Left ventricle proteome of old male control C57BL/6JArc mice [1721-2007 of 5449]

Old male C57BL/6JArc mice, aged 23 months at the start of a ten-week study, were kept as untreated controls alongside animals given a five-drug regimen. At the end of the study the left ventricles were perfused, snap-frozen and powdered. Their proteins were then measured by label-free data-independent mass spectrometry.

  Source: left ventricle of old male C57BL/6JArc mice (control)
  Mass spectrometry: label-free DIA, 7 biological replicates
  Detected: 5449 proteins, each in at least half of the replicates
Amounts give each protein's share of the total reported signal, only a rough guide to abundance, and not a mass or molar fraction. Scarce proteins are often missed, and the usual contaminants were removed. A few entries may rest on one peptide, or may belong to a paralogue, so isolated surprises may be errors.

  Yap1  33 ppm
  Stoml2  33 ppm
  Stat3  33 ppm
  Ralb  33 ppm
  Eif3l  33 ppm
  Pank4  33 ppm
  Aimp2  33 ppm
  Memo1  33 ppm
  Hnrnph2  33 ppm
  Cops7a  33 ppm
  Cd47  33 ppm
  Ppp1r12a  33 ppm
  Ppil1  33 ppm
  E0CYV9, Uncharacterized protein C4orf54 homolog  33 ppm
  Mrps28  33 ppm
  Sorbs3  33 ppm
  Carhsp1  33 ppm
  Parva  33 ppm
  Serpinf2  33 ppm
  Rdh13  33 ppm
  Ufc1  33 ppm
  Itga6  33 ppm
  Fn3k  33 ppm
  Prune1  33 ppm
  Mrps18b  33 ppm
  Pdp1  33 ppm
  Snx2  33 ppm
  Sms  33 ppm
  Gstm4  33 ppm
  Mrpl15  33 ppm
  Sun2  33 ppm
  Camk2a  33 ppm
  Usp9x  33 ppm
  Tmod4  33 ppm
  Tmem43  33 ppm
  Cd200  33 ppm
  Snrpd2  33 ppm
  Pts  33 ppm
  Vma21  33 ppm
  Khdrbs1  33 ppm
  Farsb  33 ppm
  Anapc2  33 ppm
  S100a6  33 ppm
  Spta1  33 ppm
  Atp6v0a1  33 ppm
  Trip10  33 ppm
  Ank3  33 ppm
  Mcat  32 ppm
  U2af2  32 ppm
  Stk24  32 ppm
  Nhlrc2  32 ppm
  Xpnpep1  32 ppm
  Ube2i  32 ppm
  Ppid  32 ppm
  Skic3  32 ppm
  Clpx  32 ppm
  Echdc1  32 ppm
  Rab12  32 ppm
  Prxl2a  32 ppm
  Rcc1  32 ppm
  Rab35  32 ppm
  Metap2  32 ppm
  Pakap  32 ppm
  Eif4g2  32 ppm
  Tars1  32 ppm
  Cfb  32 ppm
  Mrps17  32 ppm
  Mrps21  32 ppm
  Itih3  32 ppm
  Pgrmc2  32 ppm
  Myadml2  32 ppm
  Ebp  32 ppm
  Atp6v1g1  32 ppm
  Tmx3  32 ppm
  Mrps10  32 ppm
  Snrpb  32 ppm
  Mars1  32 ppm
  Uqcc2  32 ppm
  Myo18a  32 ppm
  Lars1  32 ppm
  Ktn1  31 ppm
  Itga1  31 ppm
  Ubxn7  31 ppm
  Timm9  31 ppm
  Rbm3  31 ppm
  Psap  31 ppm
  Ubqln1  31 ppm
  Fdx2  31 ppm
  Hint3  31 ppm
  Cnn3  31 ppm
  Zbtb41  31 ppm
  Lnpk  31 ppm
  Mrps31  31 ppm
  Nae1  31 ppm
  Dync1i2  31 ppm
  P01878, Ig alpha chain C region  31 ppm
  Csnk2b  31 ppm
  Eif2s2  31 ppm
  Jpt1  31 ppm
  Yars1  31 ppm
  Itsn2  31 ppm
  Sec22b  31 ppm
  Cacnb2  31 ppm
  Erp44  31 ppm
  Cnbp  31 ppm
  Sfxn3  31 ppm
  Hnrnpa0  31 ppm
  Dctn3  31 ppm
  Lrrc10  31 ppm
  Pitpna  31 ppm
  Ap2b1  31 ppm
  Zyx  31 ppm
  Nsf  31 ppm
  Nap1l1  31 ppm
  Epb41  31 ppm
  Hmgcs2  31 ppm
  Aak1  31 ppm
  Sec31b  31 ppm
  Timm22  31 ppm
  Fubp1  31 ppm
  Anp32b  31 ppm
  Sh3glb1  31 ppm
  Rbm38  31 ppm
  Guf1  30 ppm
  Qki  30 ppm
  Uba3  30 ppm
  Sdhaf1  30 ppm
  Aldh3a2  30 ppm
  Coq10b  30 ppm
  Sf3b3  30 ppm
  Stk38  30 ppm
  Cpa3  30 ppm
  Tmem256  30 ppm
  Stk39  30 ppm
  Phyhd1  30 ppm
  Kank2  30 ppm
  Pml  30 ppm
  Shmt1  30 ppm
  Rmnd1  30 ppm
  Strap  30 ppm
  Mrpl32  30 ppm
  Ecpas  30 ppm
  Gne  30 ppm
  Ttc19  30 ppm
  Gps1  30 ppm
  Cab39  30 ppm
  Kpna4  30 ppm
  Ptbp1  30 ppm
  Tmem186  30 ppm
  Dynlt3  30 ppm
  Chp1  30 ppm
  Ipo7  30 ppm
  Golga1  30 ppm
  Palm  30 ppm
  Mtif2  30 ppm
  Puf60  30 ppm
  Smim8  30 ppm
  Mrpl43  30 ppm
  Arcn1  30 ppm
  Cpd  30 ppm
  Sbds  30 ppm
  Sncg  30 ppm
  Strn3  30 ppm
  Ralbp1  30 ppm
  Sf3b1  30 ppm
  Lrpap1  29 ppm
  Preb  29 ppm
  Cdk5  29 ppm
  Aars1  29 ppm
  Dctn5  29 ppm
  Ciapin1  29 ppm
  Cfi  29 ppm
  Sin3a  29 ppm
  Phyh  29 ppm
  Rapgef2  29 ppm
  Sugt1  29 ppm
  Adrm1  29 ppm
  Gda  29 ppm
  Pik3cb  29 ppm
  Mipep  29 ppm
  Sirt2  29 ppm
  Sync  29 ppm
  Bola3  29 ppm
  Gimap4  29 ppm
  Them4  29 ppm
  Mrps6  29 ppm
  Azgp1  29 ppm
  Ube2z  29 ppm
  Ccpg1  29 ppm
  Mrpl44  29 ppm
  Ctsa  29 ppm
  Ddx19a  29 ppm
  Hnmt  29 ppm
  Gpcpd1  29 ppm
  Dnajc28  29 ppm
  Atp5mj  29 ppm
  Mat2b  29 ppm
  Rpl3  29 ppm
  Mylk  29 ppm
  Tsn  29 ppm
  Coro1b  29 ppm
  Uap1l1  29 ppm
  Nif3l1  29 ppm
  Khsrp  29 ppm
  Fhod3  29 ppm
  Wfs1  29 ppm
  Agrn  29 ppm
  Slc25a51  28 ppm
  Capg  28 ppm
  Sec31a  28 ppm
  Ctbp1  28 ppm
  Pin1  28 ppm
  Xpnpep3  28 ppm
  Tpr  28 ppm
  Ighg1  28 ppm
  Inhca  28 ppm
  Ampd3  28 ppm
  Scamp3  28 ppm
  Sars2  28 ppm
  Rhoc  28 ppm
  Rexo2  28 ppm
  Gss  28 ppm
  Ca14  28 ppm
  Mrps7  28 ppm
  Lzic  28 ppm
  Naga  28 ppm
  Scarb2  28 ppm
  Chchd6  28 ppm
  Irgm1  28 ppm
  Mrps24  28 ppm
  Tra2b  28 ppm
  Tmed4  28 ppm
  Ggct  28 ppm
  Entpd2  28 ppm
  Mrpl19  28 ppm
  RTRAF  28 ppm
  Ezr  28 ppm
  Ndufaf1  28 ppm
  Spag9  28 ppm
  Rcsd1  28 ppm
  Pgm2  27 ppm
  Gpihbp1  27 ppm
  Psme4  27 ppm
  Ado  27 ppm
  Lrba  27 ppm
  Entpd1  27 ppm
  Timm17a  27 ppm
  Gsk3a  27 ppm
  Eif3i  27 ppm
  Paip1  27 ppm
  Arhgap10  27 ppm
  Tbc1d4  27 ppm
  Sntb2  27 ppm
  Mrpl14  27 ppm
  Rbmx  27 ppm
  Lamtor2  27 ppm
  Abhd16a  27 ppm
  Emc1  27 ppm
  Tkfc  27 ppm
  Septin4  27 ppm
  Ears2  27 ppm
  Gaa  27 ppm
  Pacs1  27 ppm
  Smyd2  27 ppm
  Ptrh2  27 ppm
  Col18a1  27 ppm
  Hsdl1  27 ppm
  Rbm39  26 ppm
  Mrps18a  26 ppm
  Asah1  26 ppm
  Nans  26 ppm
  Alyref  26 ppm
  Slc35f6  26 ppm
  Tbca  26 ppm
  Mlf2  26 ppm
  Ablim2  26 ppm
  Fyco1  26 ppm
  Snrpg  26 ppm
  Ahcyl1  26 ppm
  Ppp1r12c  26 ppm
  Mars2  26 ppm
  Kpna1  26 ppm
  Nol3  26 ppm
  Lactb  26 ppm
  Gnaq  26 ppm
  Mff  26 ppm
  Gspt1  26 ppm